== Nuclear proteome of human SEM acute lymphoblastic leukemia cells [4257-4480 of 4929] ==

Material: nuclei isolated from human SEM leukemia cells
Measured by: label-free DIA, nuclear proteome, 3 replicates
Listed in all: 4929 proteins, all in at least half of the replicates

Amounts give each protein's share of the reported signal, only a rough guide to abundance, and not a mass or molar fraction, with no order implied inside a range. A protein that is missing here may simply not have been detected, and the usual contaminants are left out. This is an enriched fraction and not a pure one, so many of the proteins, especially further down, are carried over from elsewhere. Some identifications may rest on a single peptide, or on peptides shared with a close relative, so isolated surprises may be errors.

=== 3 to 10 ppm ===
Gene	Protein	Usual location
AARS2	Alanine--tRNA ligase, mitochondrial	mitochondrion
ABCD1	ATP-binding cassette sub-family D member 1	peroxisome and mitochondrion
ABHD16A	Phosphatidylserine lipase ABHD16A	membrane
ABL2	Tyrosine-protein kinase ABL2	cytoplasm and cytoskeleton
ACD	Adrenocortical dysplasia protein homolog	nucleus and chromosome
ACOT8	Acyl-coenzyme A thioesterase 8	peroxisome
AGO3	Protein argonaute-3	cytoplasm and p-body
AKAP9	A-kinase anchor protein 9	Golgi and cytoplasm
AKR1A1	Aldo-keto reductase family 1 member A1	cytoplasm and cytosol
ANKFY1	Rabankyrin-5	cytoplasm and endosome membrane
ANKRD27	Ankyrin repeat domain-containing protein 27	early endosome and late endosome
APAF1	Apoptotic protease-activating factor 1	cytoplasm
APRT	Adenine phosphoribosyltransferase	cytoplasm
AREL1	Apoptosis-resistant E3 ubiquitin protein ligase 1	
ARFGEF2	Brefeldin A-inhibited guanine nucleotide-exchange protein 2	cytoplasm and membrane
ARL4C	ADP-ribosylation factor-like protein 4C	cell projection and filopodium
ASPSCR1	Tether containing UBX domain for GLUT4	endomembrane system and endoplasmic reticulum
ASXL1	Polycomb group protein ASXL1	nucleus
ATIC	Bifunctional purine biosynthesis protein ATIC	cytoplasm and cytosol
ATN1	Atrophin-1	nucleus and cytoplasm
BATF3	Basic leucine zipper transcriptional factor ATF-like 3	nucleus
BCORL1	BCL-6 corepressor-like protein 1	nucleus
BECN1	Beclin-1	cytoplasm and Golgi
BICD2	Protein bicaudal D homolog 2	Golgi and cytoplasm
BMS1	Ribosome biogenesis protein BMS1 homolog	nucleus and nucleolus
BTF3L4	Transcription factor BTF3 homolog 4	
BUB1	Mitotic checkpoint serine/threonine-protein kinase BUB1	nucleus and chromosome
C3orf38	Uncharacterized protein C3orf38	
CBLB	E3 ubiquitin-protein ligase CBL-B	cytoplasm
CCNE2	G1/S-specific cyclin-E2	nucleus
CD81	CD81 antigen	cell membrane and basolateral cell membrane
CD84	SLAM family member 5	cell membrane
CD99	CD99 antigen	membrane
CDK5RAP2	CDK5 regulatory subunit-associated protein 2	cytoplasm and cytoskeleton
CEP350	Centrosome-associated protein 350	cytoplasm and cytoskeleton
CHSY1	Chondroitin sulfate synthase 1	Golgi and secreted
CINP	Cyclin-dependent kinase 2-interacting protein	nucleus
COG4	Conserved oligomeric Golgi complex subunit 4	cytoplasm and cytosol
COQ5	2-methoxy-6-polyprenyl-1,4-benzoquinol methylase, mitochondrial	mitochondrion
CRACD	Capping protein-inhibiting regulator of actin dynamics	cytoplasm and cytosol
CREG1	Protein CREG1	secreted
CSNK1G2	Casein kinase I isoform gamma-2	cytoplasm and cell cortex
DBF4	Protein DBF4 homolog A	nucleus
DCLRE1C	Protein artemis	nucleus
DERA	Deoxyribose-phosphate aldolase	cytoplasm and cytoplasmic granule
DHX57	Putative ATP-dependent RNA helicase DHX57	
DOCK1	Dedicator of cytokinesis protein 1	cytoplasm and membrane
DOLPP1	Dolichyldiphosphatase 1	endoplasmic reticulum
DPY19L3	Protein C-mannosyl-transferase DPY19L3	endoplasmic reticulum
DRG2	Developmentally-regulated GTP-binding protein 2	nucleus and cytoplasm
DUS3L	tRNA-dihydrouridine(47) synthase [NAD(P)(+)]-like	
E2F8	Transcription factor E2F8	nucleus
EARS2	Nondiscriminating glutamyl-tRNA synthetase EARS2, mitochondrial	mitochondrion
EBF4	Transcription factor COE4	nucleus
ENSA	Alpha-endosulfine	cytoplasm
ERVK3-1		
ETFA	Electron transfer flavoprotein subunit alpha, mitochondrial	mitochondrion
FAM184A	Protein FAM184A	cytoplasm and p-body
FANCL	E3 ubiquitin-protein ligase FANCL	cytoplasm and nucleus
FBXL18	F-box/LRR-repeat protein 18	
FMNL2	Formin-like protein 2	cytoplasm
FOXM1	Forkhead box protein M1	nucleus
GART	Trifunctional purine biosynthetic protein adenosine-3	
GBA1	Lysosomal acid glucosylceramidase	lysosome
GGCT	Gamma-glutamylcyclotransferase	
GINS2	DNA replication complex GINS protein PSF2	nucleus and chromosome
GNL1	Guanine nucleotide-binding protein-like 1	
GPAM	Glycerol-3-phosphate acyltransferase 1, mitochondrial	mitochondrion
GPN1	GPN-loop GTPase 1	cytoplasm and nucleus
GPRC5C	G-protein coupled receptor family C group 5 member C	cell membrane and cytoplasmic vesicle membrane
GPS2	G protein pathway suppressor 2	nucleus and mitochondrion
GPX7	Glutathione peroxidase 7	secreted
GRAMD1A	Protein Aster-A	endoplasmic reticulum and cell membrane
GSDMA	Gasdermin-A	cytoplasm and perinuclear region
GTF3C6	General transcription factor 3C polypeptide 6	nucleus
HBP1	HMG box-containing protein 1	nucleus
HDAC7	Histone deacetylase 7	nucleus and cytoplasm
HERPUD1	Homocysteine-responsive endoplasmic reticulum-resident ubiquitin-like domain member 1 protein	endoplasmic reticulum
HIF1AN	Hypoxia-inducible factor 1-alpha inhibitor	nucleus and cytoplasm
HLA-DRB1	HLA class II histocompatibility antigen, DRB1 beta chain	cell membrane and endoplasmic reticulum
HLA-E	HLA class I histocompatibility antigen, alpha chain E	cell membrane and Golgi
HMGXB3	HMG domain-containing protein 3	nucleus
HPS5	BLOC-2 complex member HPS5	cytoplasm and cytosol
IDH3B	Isocitrate dehydrogenase [NAD] subunit beta, mitochondrial	mitochondrion
IDUA	Alpha-L-iduronidase	lysosome
INTS6L	Integrator complex subunit 6-like	
IREB2	Iron-responsive element-binding protein 2	cytoplasm
ITGB2	Integrin beta-2	cell membrane and membrane raft
ITM2C	Integral membrane protein 2C	lysosome and cell membrane
KNL1	Outer kinetochore KNL1 complex subunit KNL1	nucleus and chromosome
KRIT1	Krev interaction trapped protein 1	cytoplasm and cytoskeleton
LACTB	Serine beta-lactamase-like protein LACTB, mitochondrial	mitochondrion
LAMTOR5	Ragulator complex protein LAMTOR5	lysosome and cytoplasm
LATS1	Serine/threonine-protein kinase LATS1	cytoplasm and cytoskeleton
LIMK2	LIM domain kinase 2	cytoplasm and cytoskeleton
LIMS1	LIM and senescent cell antigen-like-containing domain protein 1	cell junction and focal adhesion
LIX1L	LIX1-like protein	
LMF2	Lipase maturation factor 2	endoplasmic reticulum
LMO7	LIM domain only protein 7	
LMTK2	Serine/threonine-protein kinase LMTK2	membrane
MALSU1	Mitochondrial assembly of ribosomal large subunit protein 1	mitochondrion
MARF1	Meiosis regulator and mRNA stability factor 1	peroxisome
MCM8	DNA helicase MCM8	nucleus and chromosome
MED7	Mediator of RNA polymerase II transcription subunit 7	nucleus
MIB2	E3 ubiquitin-protein ligase MIB2	cytoplasm and endosome
MINK1	Misshapen-like kinase 1	cytoplasm and postsynaptic density
MPHOSPH10	U3 small nucleolar ribonucleoprotein protein MPP10	nucleus and nucleolus
MRC2	C-type mannose receptor 2	membrane
MRPL57	Large ribosomal subunit protein mL63	mitochondrion
MSANTD7	Myb/SANT-like DNA-binding domain-containing protein 7	
MT-ND3	NADH-ubiquinone oxidoreductase chain 3	mitochondrion
MUTYH	Adenine DNA glycosylase	nucleus and mitochondrion
N4BP2L2	NEDD4-binding protein 2-like 2	
NARF	Nuclear prelamin A recognition factor	nucleus
NEU3	Sialidase-3	cell membrane and membrane
NOC3L	Nucleolar complex protein 3 homolog	nucleus and nucleolus
NOPCHAP1	NOP protein chaperone 1	nucleus
NPRL3	GATOR1 complex protein NPRL3	lysosome
NUTF2	Nuclear transport factor 2	cytoplasm and cytosol
OGG1	N-glycosylase/DNA lyase	nucleus and nucleoplasm
OSBPL9	Oxysterol-binding protein-related protein 9	late endosome membrane and Golgi
PAK1IP1	p21-activated protein kinase-interacting protein 1	nucleus and nucleolus
PAK4	Serine/threonine-protein kinase PAK 4	cytoplasm
PCGF1	Polycomb group RING finger protein 1	nucleus
PCYT1A	Choline-phosphate cytidylyltransferase A	cytoplasm and cytosol
PDCD2	Programmed cell death protein 2	nucleus
PFAS	Phosphoribosylformylglycinamidine synthase	cytoplasm
PHC1	Polyhomeotic-like protein 1	nucleus
PHF1	PHD finger protein 1	nucleus and cytoplasm
PHIP	PH-interacting protein	nucleus
PLD6	Mitochondrial cardiolipin hydrolase	mitochondrion and Golgi
PLXNB2	Plexin-B2	cell membrane
POLR3B	DNA-directed RNA polymerase III subunit RPC2	nucleus and cytoplasm
POLR3E	DNA-directed RNA polymerase III subunit RPC5	nucleus
PPAT	Amidophosphoribosyltransferase	
PPP1R35	Protein phosphatase 1 regulatory subunit 35	cytoplasm and cytoskeleton
PPP1R7	Protein phosphatase 1 regulatory subunit 7	nucleus
PPP2R5A	Serine/threonine-protein phosphatase 2A 56 kDa regulatory subunit alpha isoform	cytoplasm and nucleus
PPP6C	Serine/threonine-protein phosphatase 6 catalytic subunit	mitochondrion and cytoplasm
PRR14	Proline-rich protein 14	chromosome and nucleus
PRRC1	Protein PRRC1	Golgi and cytoplasm
PRXL2A	Peroxiredoxin-like 2A	cytoplasm and secreted
PSMD8	26S proteasome non-ATPase regulatory subunit 8	
PSME3IP1	PSME3-interacting protein	nucleus
PTK2B	Protein-tyrosine kinase 2-beta	cytoplasm and perinuclear region
PTPN9	Tyrosine-protein phosphatase non-receptor type 9	cytoplasm
PXMP2	Peroxisomal membrane protein 2	peroxisome
QDPR	Dihydropteridine reductase	
RAB20	Ras-related protein Rab-20	Golgi and cytoplasmic vesicle
RAB27A	Ras-related protein Rab-27A	membrane and melanosome
RALBP1	RalA-binding protein 1	cell membrane and cytoplasm
RAP2A	Ras-related protein Rap-2a	midbody and cell projection
RASAL2	Ras GTPase-activating protein nGAP	
RBL1	Retinoblastoma-like protein 1	nucleus
RBM41	RNA-binding protein 41	
RCE1	CAAX prenyl protease 2	endoplasmic reticulum
RCL1	RNA 3'-terminal phosphate cyclase-like protein	nucleus and nucleolus
RDH11	Retinol dehydrogenase 11	endoplasmic reticulum
RESF1	Retroelement silencing factor 1	nucleus
RGP1	RAB6A-GEF complex partner protein 2	cytoplasm and cytosol
RPUSD2	Pseudouridylate synthase RPUSD2	
S100PBP	S100P-binding protein	nucleus
SAAL1	Protein SAAL1	nucleus
SAMD4B	Protein Smaug homolog 2	cytoplasm and nucleus
SENP5	Sentrin-specific protease 5	nucleus and nucleolus
SENP7	Sentrin-specific protease 7	cytoplasm
SEPHS2	Selenide, water dikinase 2	
SETD1B	Histone-lysine N-methyltransferase SETD1B	nucleus and chromosome
SGO2	Shugoshin 2	nucleus and chromosome
SH3BGRL	Adapter SH3BGRL	cytoplasm and cytosol
SIGMAR1	Sigma non-opioid intracellular receptor 1	nucleus and cytoplasmic vesicle
SIKE1	Suppressor of IKBKE 1	cytoplasm
SLC1A4	Neutral amino acid transporter A	membrane and melanosome
SLC25A16	Solute carrier family 25 member 16	mitochondrion
SLC25A25	Mitochondrial adenyl nucleotide antiporter SLC25A25	mitochondrion
SLC25A35	Solute carrier family 25 member 35	mitochondrion
SLC39A7	Zinc transporter SLC39A7	endoplasmic reticulum and Golgi
SMC1B	Structural maintenance of chromosomes protein 1B	nucleus and chromosome
SNAPC4	snRNA-activating protein complex subunit 4	nucleus
SNX8	Sorting nexin-8	early endosome membrane
SOD1	Superoxide dismutase [Cu-Zn]	cytoplasm and nucleus
SP110	Sp110 nuclear body protein	nucleus
SPART	Spartin	cytoplasm and midbody
SRF	Serum response factor	nucleus
STEAP3	Metalloreductase STEAP3	endosome membrane
STING1	Stimulator of interferon genes protein	endoplasmic reticulum and cytoplasm
STX12	Syntaxin-12	endosome membrane and Golgi
TACC3	Transforming acidic coiled-coil-containing protein 3	cytoplasm and cytoskeleton
TANC2	Protein TANC2	cell projection and dendritic spine
TATDN2	3'-5' RNA nuclease TATDN2	nucleus
TCF7	Transcription factor 7	nucleus
TDP2	Tyrosyl-DNA phosphodiesterase 2	nucleus and pml body
TEAD4	Transcriptional enhancer factor TEF-3	nucleus
TGIF2	Homeobox protein TGIF2	nucleus
THAP4	Peroxynitrite isomerase THAP4	cytoplasm and nucleus
TIPIN	TIMELESS-interacting protein	cytoplasm and nucleus
TLE3	Transducin-like enhancer protein 3	nucleus
TMC8	Transmembrane channel-like protein 8	endoplasmic reticulum and Golgi
TMEM260	Protein O-mannosyl-transferase TMEM260	endoplasmic reticulum and membrane
TMEM65	Transmembrane protein 65	cell membrane and mitochondrion
TMEM68	DGAT1/2-independent enzyme synthesizing storage lipids	endoplasmic reticulum
TMLHE	Trimethyllysine dioxygenase, mitochondrial	mitochondrion
TMTC3	Protein O-mannosyl-transferase TMTC3	membrane and endoplasmic reticulum
TRAPPC10	Trafficking protein particle complex subunit 10	Golgi
TSPYL1	Testis-specific Y-encoded-like protein 1	nucleus and nucleolus
TST	Thiosulfate sulfurtransferase	mitochondrion
TXNRD1	Thioredoxin reductase 1, cytoplasmic	cytoplasm and nucleus
USP30	Ubiquitin carboxyl-terminal hydrolase 30	mitochondrion
USP5	Ubiquitin carboxyl-terminal hydrolase 5	cytoplasm and stress granule
VAMP2	Vesicle-associated membrane protein 2	cytoplasmic vesicle and secretory vesicle
WBP4	WW domain-binding protein 4	nucleus
XRCC3	DNA repair protein XRCC3	nucleus and cytoplasm
XRCC4	DNA repair protein XRCC4	nucleus and chromosome
XXYLT1	Xyloside xylosyltransferase 1	endoplasmic reticulum
XYLT1	Xylosyltransferase 1	Golgi and secreted
ZBTB5	Zinc finger and BTB domain-containing protein 5	nucleus
ZFAND5	AN1-type zinc finger protein 5	cytoplasm
ZKSCAN1	Zinc finger protein with KRAB and SCAN domains 1	nucleus
ZKSCAN4	Zinc finger protein with KRAB and SCAN domains 4	nucleus
ZNF146	Zinc finger protein OZF	nucleus
ZNF296	Zinc finger protein 296	nucleus
ZNF316	Zinc finger protein 316	nucleus
ZNF367	Zinc finger protein 367	nucleus
ZNHIT2	Zinc finger HIT domain-containing protein 2	